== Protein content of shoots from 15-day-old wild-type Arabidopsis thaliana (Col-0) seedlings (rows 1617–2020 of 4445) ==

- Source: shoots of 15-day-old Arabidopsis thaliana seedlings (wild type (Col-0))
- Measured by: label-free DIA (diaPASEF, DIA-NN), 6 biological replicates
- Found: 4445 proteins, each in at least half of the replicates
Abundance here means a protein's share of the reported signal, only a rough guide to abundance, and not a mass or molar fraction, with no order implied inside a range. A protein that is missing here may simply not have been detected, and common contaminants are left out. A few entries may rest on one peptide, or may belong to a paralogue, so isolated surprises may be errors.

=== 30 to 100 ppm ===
gene name,name
4CL1,4-coumarate--CoA ligase 1
AATP2,"ADP,ATP carrier protein 2, chloroplastic"
ABC1K8,"Protein ACTIVITY OF BC1 COMPLEX KINASE 8, chloroplastic"
ABCC1,ABC transporter C family member 1
ABCF1,ABC transporter F family member 1
ABCG33,ABC transporter G family member 33
ABCG39,ABC transporter G family member 39
ABCI7,"Protein ABCI7, chloroplastic"
ABH1,Nuclear cap-binding protein subunit 1
ACA8,"Calcium-transporting ATPase 8, plasma membrane-type"
ACLB-2,ATP-citrate synthase beta chain protein 2
ACX1,Peroxisomal acyl-coenzyme A oxidase 1
ACX4,"Acyl-coenzyme A oxidase 4, peroxisomal"
AFB2,Protein AUXIN SIGNALING F-BOX 2
AFP1,Ninja-family protein AFP1
AGAL2,Alpha-galactosidase 2
AGAL3,Alpha-galactosidase 3
AGD14,Probable ADP-ribosylation factor GTPase-activating protein AGD14
AHA11,"ATPase 11, plasma membrane-type"
AHASS1,"Acetolactate synthase small subunit 1, chloroplastic"
AHASS2,"Acetolactate synthase small subunit 2, chloroplastic"
AKHSDH1,"Bifunctional aspartokinase/homoserine dehydrogenase 1, chloroplastic"
AKHSDH2,"Bifunctional aspartokinase/homoserine dehydrogenase 2, chloroplastic"
AKR4C8,Aldo-keto reductase family 4 member C8
ALDH10A9,"Aminoaldehyde dehydrogenase ALDH10A9, peroxisomal"
ALDH6B2,"Methylmalonate-semialdehyde dehydrogenase [acylating], mitochondrial"
AMI1,Amidase 1
ANN4,Annexin D4
AOC1,"Allene oxide cyclase 1, chloroplastic"
AOC4,"Allene oxide cyclase 4, chloroplastic"
APF2,Aspartyl protease family protein 2
APP2,Aminopeptidase P2
ARASP,"Membrane metalloprotease ARASP, chloroplastic"
ARD3,Acireductone dioxygenase 3
ARF3,ADP-ribosylation factor 3
ARID2,AT-rich interactive domain-containing protein 2
ASD1,Alpha-L-arabinofuranosidase 1
At1g02150,Pentatricopeptide repeat-containing protein At1g02150
At1g11050,Probable receptor-like protein kinase At1g11050
At1g14910,Putative clathrin assembly protein At1g14910
At1g33040,Nascent polypeptide-associated complex subunit alpha-like protein 5
At1g48930,Endoglucanase 5
At1g50920,Nucleolar GTP-binding protein 1
At1g51890,Probable LRR receptor-like protein kinase At1g51890
At1g53430,Probable LRR receptor-like serine/threonine-protein kinase At1g53430
At1g60730,Probable aldo-keto reductase 5
At1g72550,"Phenylalanine--tRNA ligase beta subunit, cytoplasmic"
At1g77060,"Carboxyvinyl-carboxyphosphonate phosphorylmutase, chloroplastic"
At1g79010,"NADH dehydrogenase [ubiquinone] iron-sulfur protein 8-A, mitochondrial"
At2g17340,Damage-control phosphatase At2g17340
At2g20760,Clathrin light chain 1
At2g23930,Probable small nuclear ribonucleoprotein G
At2g34160,Uncharacterized protein At2g34160
At3g03100,Probable NADH dehydrogenase [ubiquinone] 1 alpha subcomplex subunit 12
At3g04600,"Tryptophan--tRNA ligase, cytoplasmic"
At3g05730,Defensin-like protein 205
At3g15020,"Malate dehydrogenase 2, mitochondrial"
At3g22845,Transmembrane emp24 domain-containing protein p24beta3
At3g28270,UPF0496 protein At3g28270
At3g53650,Histone H2B.8
At3g57050,"Cystathionine beta-lyase, chloroplastic"
At4g09670,Uncharacterized oxidoreductase At4g09670
At4g20840,Berberine bridge enzyme-like 21
At4g26870,"Aspartate--tRNA ligase 1, cytoplasmic"
At4g27130/At1g54290,Protein translation factor SUI1 homolog 1
At4g29120,"Probable 3-hydroxyisobutyrate dehydrogenase-like 1, mitochondrial"
At4g38890,tRNA-dihydrouridine(47) synthase [NAD(P)(+)]-like
At4g39280,"Phenylalanine--tRNA ligase alpha subunit, cytoplasmic"
At5g02940,Putative ion channel POLLUX-like 1
At5g03900,"Uncharacterized protein At5g03900, chloroplastic"
At5g07340,Calnexin homolog 2
At5g08650,"Translation factor GUF1 homolog, chloroplastic"
At5g10920,"Argininosuccinate lyase, chloroplastic"
At5g19370,"Rhodanese-like/PpiC domain-containing protein 12, chloroplastic"
At5g19680,Protein phosphatase 1 regulatory inhibitor subunit PPP1R7 homolog
At5g26710,"Glutamate--tRNA ligase, cytoplasmic"
At5g38940,Germin-like protein subfamily 1 member 11
At5g45950,GDSL esterase/lipase At5g45950
At5g46580,"Pentatricopeptide repeat-containing protein At5g46580, chloroplastic"
At5g51830,Probable fructokinase-7
At5g59250,"D-xylose-proton symporter-like 3, chloroplastic"
At5g66720,Probable protein phosphatase 2C 80
ATAB2,"Protein TAB2 homolog, chloroplastic"
ATHX,"Thioredoxin X, chloroplastic"
ATR1,NADPH--cytochrome P450 reductase 1
AXS1,UDP-D-apiose/UDP-D-xylose synthase 1
BAM3,"Beta-amylase 3, chloroplastic"
BETAB-AD,Beta-adaptin-like protein B
BFRUCT3,"Acid beta-fructofuranosidase 3, vacuolar"
BGAL2,Beta-galactosidase 2
BGLU21,Beta-glucosidase 21
BRR2A,DExH-box ATP-dependent RNA helicase DExH12
BXL1,Beta-D-xylosidase 1
BXL6,Probable beta-D-xylosidase 6
BXL7,Probable beta-D-xylosidase 7
CALS11,Callose synthase 11
CALS12,Callose synthase 12
CATHB3,Cathepsin B-like protease 3
CBSDUFCH1,"Putative DUF21 domain-containing protein At3g13070, chloroplastic"
CBSX1,"CBS domain-containing protein CBSX1, chloroplastic"
CCB2,"Protein COFACTOR ASSEMBLY OF COMPLEX C SUBUNIT B CCB2, chloroplastic"
CCD4,"Probable carotenoid cleavage dioxygenase 4, chloroplastic"
CER2,Protein ECERIFERUM 2
CESA1,Cellulose synthase A catalytic subunit 1 [UDP-forming]
CGR2,Probable pectin methylesterase CGR2
CHI1,Chalcone--flavanone isomerase 1
CHI3,Probable chalcone--flavanone isomerase 3
CINV1,Alkaline/neutral invertase CINV1
CIP1,COP1-interactive protein 1
CIPK18,CBL-interacting serine/threonine-protein kinase 18
CKA4,"Casein kinase II subunit alpha-4, chloroplastic"
CLB,Calcium-dependent lipid-binding protein
CLO,110 kDa U5 small nuclear ribonucleoprotein component CLO
CML34,Probable calcium-binding protein CML34
COG5,Conserved oligomeric Golgi complex subunit 5
CPK3,Calcium-dependent protein kinase 3
CPN60B4,"Chaperonin 60 subunit beta 4, chloroplastic"
CPP1,"Protein CHAPERONE-LIKE PROTEIN OF POR1, chloroplastic"
CRCK1,Calmodulin-binding receptor-like cytoplasmic kinase 1
CRK14,Cysteine-rich receptor-like protein kinase 14
CRR41,"Protein CHLORORESPIRATORY REDUCTION 41, chloroplastic"
CRT1,Calreticulin-1
CSN5A,COP9 signalosome complex subunit 5a
CSP1,Cold shock protein 1
CSY3,"Citrate synthase 3, peroxisomal"
CuAOalpha2,"Amine oxidase [copper-containing] alpha 2, peroxisomal"
CUL4,Cullin-4
CYP26-2,"Peptidyl-prolyl cis-trans isomerase CYP26-2, chloroplastic"
CYP708A2,Cytochrome P450 708A2
CYP83A1,Cytochrome P450 83A1
CYP97B3,"Cytochrome P450 97B3, chloroplastic"
CYSD1,Bifunctional L-3-cyanoalanine synthase/cysteine synthase D1
DCR,BAHD acyltransferase DCR
DDI1,Protein DNA-DAMAGE INDUCIBLE 1
DEGP8,"Protease Do-like 8, chloroplastic"
DHDPS1,"4-hydroxy-tetrahydrodipicolinate synthase 1, chloroplastic"
DHQS,"3-dehydroquinate synthase, chloroplastic"
DPE1,"4-alpha-glucanotransferase DPE1, chloroplastic/amyloplastic"
DRP1C,Phragmoplastin DRP1C
DRP2B,Dynamin-2B
DSK2B,Ubiquitin domain-containing protein DSK2b
DSP4,"Phosphoglucan phosphatase DSP4, chloroplastic"
ECH,Golgi apparatus membrane protein-like protein ECHIDNA
ECT2,YTH domain-containing protein ECT2
EDD1,"Glycine--tRNA ligase, chloroplastic/mitochondrial 2"
EIF(ISO)4E,Eukaryotic translation initiation factor isoform 4E
EIF4G,Eukaryotic translation initiation factor 4G
EIF6-2,Eukaryotic translation initiation factor 6-2
EMB2731,ER membrane protein complex subunit 8/9 homolog
EMB2768,"Tyrosine--tRNA ligase, chloroplastic/mitochondrial"
ENO1,"Enolase 1, chloroplastic"
EXL2,Protein EXORDIUM-like 2
EXPA11,Expansin-A11
FAD7,"sn-2 acyl-lipid omega-3 desaturase (ferredoxin), chloroplastic"
FAH,Fumarylacetoacetase
FAX3,"Protein FATTY ACID EXPORT 3, chloroplastic"
FDH,3-ketoacyl-CoA synthase 10
FER4,"Ferritin-4, chloroplastic"
FHY,Bifunctional riboflavin kinase/FMN phosphatase
FIB1,rRNA 2'-O-methyltransferase fibrillarin 1
FKBP15-1,Peptidyl-prolyl cis-trans isomerase FKBP15-1
FKBP19,"Peptidyl-prolyl cis-trans isomerase FKBP19, chloroplastic"
FLK,Flowering locus K homology domain
FLN1,"Fructokinase-like 1, chloroplastic"
FTRA1,"Ferredoxin-thioredoxin reductase subunit A1, chloroplastic"
FYPP3,Phytochrome-associated serine/threonine-protein phosphatase 3
G6PD3,"Glucose-6-phosphate 1-dehydrogenase 3, chloroplastic"
G6PD5,"Glucose-6-phosphate 1-dehydrogenase 5, cytoplasmic"
GAD1,Glutamate decarboxylase 1
GAL1,Galactokinase
GASA1,Gibberellin-regulated protein 1
GATA,"Glutamyl-tRNA(Gln) amidotransferase subunit A, chloroplastic/mitochondrial"
GATC,"Glutamyl-tRNA(Gln) amidotransferase subunit C, chloroplastic/mitochondrial"
GAUT8,Galacturonosyltransferase 8
GET3B,ATPase GET3B
GFA2,"Chaperone protein dnaJ GFA2, mitochondrial"
GGPPS1,"Heterodimeric geranylgeranyl pyrophosphate synthase large subunit 1, chloroplastic"
GGT1,Glutathione hydrolase 1
GLOX1,Aldehyde oxidase GLOX1
GLP4,Germin-like protein subfamily 2 member 1
GLPK,Glycerol kinase
GLY3,"Persulfide dioxygenase ETHE1 homolog, mitochondrial"
GRXC2,Glutaredoxin-C2
GRXS15,"Monothiol glutaredoxin-S15, mitochondrial"
GSH2,"Glutathione synthetase, chloroplastic"
GSTT1,Glutathione S-transferase T1
GTE11/GTE9,Transcription factor GTE11
HCF164,"Thioredoxin-like protein HCF164, chloroplastic"
HDT1,Histone deacetylase HDT1
HEMA1,"Glutamyl-tRNA reductase 1, chloroplastic"
HEXO1,Beta-hexosaminidase 1
HISN2,"Histidine biosynthesis bifunctional protein hisIE, chloroplastic"
HISN4,"Imidazole glycerol phosphate synthase hisHF, chloroplastic"
HMGS,Hydroxymethylglutaryl-CoA synthase
HOP1,Hsp70-Hsp90 organizing protein 1
HSP70-2,Heat shock 70 kDa protein 2
HST,"Homogentisate solanesyltransferase, chloroplastic"
HTH,Protein HOTHEAD
IF3-4,"Translation initiation factor IF3-4, chloroplastic"
ILA,Protein ILITYHIA
IMPL1,"Phosphatase IMPL1, chloroplastic"
IRX10L,"Probable beta-1,4-xylosyltransferase IRX10L"
ISPD,"2-C-methyl-D-erythritol 4-phosphate cytidylyltransferase, chloroplastic"
ISPE,"4-diphosphocytidyl-2-C-methyl-D-erythritol kinase, chloroplastic"
KIN5C,Kinesin-like protein KIN-5C
KIN7F,Kinesin-like protein KIN-7F
KTI5,Kunitz trypsin inhibitor 5
LACS6,"Long chain acyl-CoA synthetase 6, peroxisomal"
LHCA5,"Photosystem I chlorophyll a/b-binding protein 5, chloroplastic"
LHCB4.3,"Chlorophyll a-b binding protein CP29.3, chloroplastic"
LIR1,"Light-regulated protein 1, chloroplastic"
LSMT-L,"[Fructose-bisphosphate aldolase]-lysine N-methyltransferase, chloroplastic"
MAP65-1,65-kDa microtubule-associated protein 1
MBP1,Myrosinase-binding protein 1
MBS2,Protein METHYLENE BLUE SENSITIVITY 2
MDAR4,"Monodehydroascorbate reductase 4, peroxisomal"
MEMB12,Membrin-12
MES10,Methylesterase 10
Mge2,"GrpE protein homolog 2, mitochondrial"
MKK2,Mitogen-activated protein kinase kinase 2
MOR1,Protein MOR1
MOS11,Protein MODIFIER OF SNC1 11
MPC1,Mitochondrial pyruvate carrier 1
MPC4,Mitochondrial pyruvate carrier 4
MRF3,MA3 DOMAIN-CONTAINING TRANSLATION REGULATORY FACTOR 3
MSBP1,Membrane steroid-binding protein 1
MSBP2,Membrane steroid-binding protein 2
MSRB1,"Peptide methionine sulfoxide reductase B1, chloroplastic"
MSSP2,Monosaccharide-sensing protein 2
MVD1,"Diphosphomevalonate decarboxylase MVD1, peroxisomal"
NAA10,N-terminal acetyltransferase A complex catalytic subunit NAA10
NAD-ME1,"NAD-dependent malic enzyme 1, mitochondrial"
NAD-ME2,"NAD-dependent malic enzyme 2, mitochondrial"
NAP1;1,Nucleosome assembly protein 1;1
NDC1,"Alternative NAD(P)H-ubiquinone oxidoreductase C1, chloroplastic/mitochondrial"
ndhK,"NAD(P)H-quinone oxidoreductase subunit K, chloroplastic"
NHL10,NDR1/HIN1-like protein 10
NLP3,"Omega-amidase, chloroplastic"
NMT1,Glycylpeptide N-tetradecanoyltransferase 1
NPF6.3,Protein NRT1/ PTR FAMILY 6.3
NQR,NADPH:quinone oxidoreductase
NTF2,Nuclear transport factor 2
OEP24B,"Outer envelope pore protein 24B, chloroplastic"
OEP37,"Outer envelope pore protein 37, chloroplastic"
OR,"Protein ORANGE, chloroplastic"
ORRM6,"Organelle RRM domain-containing protein 6, chloroplastic"
OST3B,Probable dolichyl-diphosphooligosaccharide--protein glycosyltransferase subunit 3B
OVA1,"Methionine--tRNA ligase, chloroplastic/mitochondrial"
OVA2,"Isoleucine--tRNA ligase, chloroplastic/mitochondrial"
OVA9,"Glutamine--tRNA ligase, cytoplasmic"
PAH2,Phosphatidate phosphatase PAH2
PAP12,"Probable plastid-lipid-associated protein 12, chloroplastic"
PAP9,"Probable plastid-lipid-associated protein 9, chloroplastic"
PAT1,"Anthranilate phosphoribosyltransferase, chloroplastic"
PBL2/PBL3/PBL4/…,Probable serine/threonine-protein kinase PBL2
PER17,Peroxidase 17
PER42,Peroxidase 42
PER66,Peroxidase 66
PFK5,"ATP-dependent 6-phosphofructokinase 5, chloroplastic"
PFP-BETA2,Pyrophosphate--fructose 6-phosphate 1-phosphotransferase subunit beta 2
PGDH2,"D-3-phosphoglycerate dehydrogenase 2, chloroplastic"
PGDH3,"D-3-phosphoglycerate dehydrogenase 3, chloroplastic"
PGL3,"6-phosphogluconolactonase 3, chloroplastic"
PHB1,"Prohibitin-1, mitochondrial"
PHOS32,Universal stress protein PHOS32
PHOX4,Protein PHOX4
PIP,Proline iminopeptidase
PIP2-2,Aquaporin PIP2-2
PLC5,Phosphoinositide phospholipase C 5
PMD1,Peroxisomal and mitochondrial division factor 1
PMD2,Peroxisomal and mitochondrial division factor 2
PNSB4,"Photosynthetic NDH subunit of subcomplex B 4, chloroplastic"
PNSL4,"Photosynthetic NDH subunit of lumenal location 4, chloroplastic"
PP2AA2,Serine/threonine-protein phosphatase 2A 65 kDa regulatory subunit A beta isoform
PPC3-1.2,Probable protein phosphatase 2C 20
PPI1,Proton pump-interactor 1
PROC1,Pyrroline-5-carboxylate reductase
PRP19B,Pre-mRNA-processing factor 19 homolog 2
PRP40A,Pre-mRNA-processing protein 40A
PSAT2,"Phosphoserine aminotransferase 2, chloroplastic"
PTAC14,Protein PLASTID TRANSCRIPTIONALLY ACTIVE 14
PTP1,Protein-tyrosine-phosphatase PTP1
PUR2,"Phosphoribosylamine--glycine ligase, chloroplastic"
PVA42,Vesicle-associated protein 4-2
PXM16,"Insulin-degrading enzyme-like 1, peroxisomal"
PYRB,"Aspartate carbamoyltransferase, chloroplastic"
RABA2C,Ras-related protein RABA2c
RABA5A,Ras-related protein RABA5a
RABA5E,Ras-related protein RABA5e
RABF1,Ras-related protein RABF1
RANBP1B,Ran-binding protein 1 homolog b
RANBP1C,Ran-binding protein 1 homolog c
RBP45A,Polyadenylate-binding protein RBP45A
RCE1,NEDD8-conjugating enzyme Ubc12
RD29A,Low-temperature-induced 78 kDa protein
RE,"Protein RETICULATA, chloroplastic"
RH24,DEAD-box ATP-dependent RNA helicase 24
RH26,DEAD-box ATP-dependent RNA helicase 26
RH37,DEAD-box ATP-dependent RNA helicase 37
RH38,DEAD-box ATP-dependent RNA helicase 38
RNP1,Heterogeneous nuclear ribonucleoprotein 1
RP1,"Pyruvate, phosphate dikinase regulatory protein 1, chloroplastic"
RPL30C,Large ribosomal subunit protein eL30x
rpl33,Large ribosomal subunit protein bL33c
RPL35AA,Large ribosomal subunit protein eL33w
RPL9D,Large ribosomal subunit protein uL6x
RPN13,26S proteasome regulatory subunit RPN13
RPN9A,26S proteasome non-ATPase regulatory subunit 13 homolog A
RPN9B,26S proteasome non-ATPase regulatory subunit 13 homolog B
rpoC1,DNA-directed RNA polymerase subunit beta'
rpoC2,DNA-directed RNA polymerase subunit beta''
RPP1B,Large ribosomal subunit protein P1z
RPS15D,Small ribosomal subunit protein uS19x
RPS26B,Small ribosomal subunit protein eS26z
RPS29A,Small ribosomal subunit protein uS14z/uS14y/uS14x
RPS31,Small ribosomal subunit protein bTHXc
RS40,Serine/arginine-rich splicing factor RS40
RZ1C,Glycine-rich RNA-binding protein RZ1C
SBE2.2,"1,4-alpha-glucan-branching enzyme 2-2, chloroplastic/amyloplastic"
SCD2,Coiled-coil domain-containing protein SCD2
SCPL25,Serine carboxypeptidase-like 25
SCPL42,Serine carboxypeptidase-like 42
SCPL49,Serine carboxypeptidase-like 49
SDH6,"Succinate dehydrogenase subunit 6, mitochondrial"
SEC13A,Protein transport protein SEC13 homolog A
SEC13B,Protein transport protein SEC13 homolog B
SEC24A,Protein transport protein SEC24 A
SEC24C,Protein transport protein SEC24 C
SEC3A,Exocyst complex component SEC3A
SEC5A,Exocyst complex component SEC5A
SFR2,"Galactolipid galactosyltransferase SFR2, chloroplastic"
SKIP,SNW/SKI-interacting protein
SKL1,"Probable inactive shikimate kinase like 1, chloroplastic"
SKL2,"Probable inactive shikimate kinase like 2, chloroplastic"
SKS1,Monocopper oxidase-like protein SKS1
SMC3,Structural maintenance of chromosomes protein 3
SMD1A,Small nuclear ribonucleoprotein SmD1a
SMD1B,Small nuclear ribonucleoprotein SmD1b
SNX2A,Sorting nexin 2A
SOT16,Cytosolic sulfotransferase 16
SOT18,Cytosolic sulfotransferase 18
SPDSYN2,Spermidine synthase 2
SPS1,Sucrose-phosphate synthase 1
SPS2,Probable sucrose-phosphate synthase 2
SR34,Serine/arginine-rich-splicing factor SR34
SR34A,Serine/arginine-rich splicing factor SR34A
SRK2A,Serine/threonine-protein kinase SRK2A
SS3,"Starch synthase 3, chloroplastic/amyloplastic"
SSL4,Protein STRICTOSIDINE SYNTHASE-LIKE 4
SSL9,Protein STRICTOSIDINE SYNTHASE-LIKE 9
SSU2,3-isopropylmalate dehydratase small subunit 2
STIC2,"Nucleoid-associated protein At2g24020, chloroplastic"
STR16,"Thiosulfate sulfurtransferase 16, chloroplastic"
STY17,Serine/threonine-protein kinase STY17
SYNO,"Asparagine--tRNA ligase, chloroplastic/mitochondrial"
TATA,"Sec-independent protein translocase protein TATA, chloroplastic"
TET3,Tetraspanin-3
THG2,tRNA(His) guanylyltransferase 2
THIC,"Phosphomethylpyrimidine synthase, chloroplastic"
TIC56,"Protein TIC 56, chloroplastic"
TIF3K1,Eukaryotic translation initiation factor 3 subunit K
TIM9,Mitochondrial import inner membrane translocase subunit TIM9
TIP2-1,Aquaporin TIP2-1
TIP2-2,Probable aquaporin TIP2-2
TMN1,Transmembrane 9 superfamily member 1
TMN2,Transmembrane 9 superfamily member 2
TMN3,Transmembrane 9 superfamily member 3
TOM20-2,Mitochondrial import receptor subunit TOM20-2
TOM40-1,Mitochondrial import receptor subunit TOM40-1
TOM9-2,Mitochondrial import receptor subunit TOM9-2
TRN1,Transportin-1
TRX2,Thioredoxin H2
TSA1,"Tryptophan synthase alpha chain, chloroplastic"
TTG1,Protein TRANSPARENT TESTA GLABRA 1
U2A',U2 small nuclear ribonucleoprotein A'
UBP1C,Oligouridylate-binding protein 1C
UGD3,UDP-glucose 6-dehydrogenase 3
UGT74B1,UDP-glycosyltransferase 74B1
UGT74C1,UDP-glycosyltransferase 74C1
UGT75B1,UDP-glycosyltransferase 75B1
UGT76C2,UDP-glycosyltransferase 76C2
UGT78D1,Flavonol-3-O-rhamnosyltransferase
UGT89C1,Flavonol 7-O-rhamnosyltransferase
UPL1,E3 ubiquitin-protein ligase UPL1
UREG,Urease accessory protein G
VCS,Enhancer of mRNA-decapping protein 4
VDE1,"Violaxanthin de-epoxidase, chloroplastic"
VEP1,"3-oxo-Delta(4,5)-steroid 5-beta-reductase"
VHA-d1,V-type proton ATPase subunit d1
VLN3,Villin-3
VSP2,Vegetative storage protein 2
VSR3/VSR4,Vacuolar-sorting receptor 3
VTC4,Inositol-phosphate phosphatase
VTE1,"Tocopherol cyclase, chloroplastic"
WHY1,"Single-stranded DNA-binding protein WHY1, chloroplastic"
WHY2,"Single-stranded DNA-binding protein WHY2, mitochondrial"
WHY3,"Single-stranded DNA-binding protein WHY3, chloroplastic"
WIT2,WPP domain-interacting tail-anchored protein 2
WLIM1,LIM domain-containing protein WLIM1
XI-B,Myosin-8
XI-G,Myosin-13
XK2,Xylulose kinase 2
Y14,RNA-binding protein Y14
ycf2-A,Protein Ycf2